## ANP32B (Acidic nuclear phosphoprotein 32 family member B) in Chlorocebus sabaeus

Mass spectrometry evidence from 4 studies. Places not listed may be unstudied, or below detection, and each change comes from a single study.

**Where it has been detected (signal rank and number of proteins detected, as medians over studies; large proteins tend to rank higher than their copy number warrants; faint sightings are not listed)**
• COS-7 cells | rank 590 of 7900 (1 study)
• Vero E6 cells (Chlorocebus sabaeus with Severe acute respiratory syndrome coronavirus 2) | rank 600 of 4400 (3 studies, 550 to 710)
• Vero E6 cells | rank 1100 of 5100 (2 studies, 720 to 1400)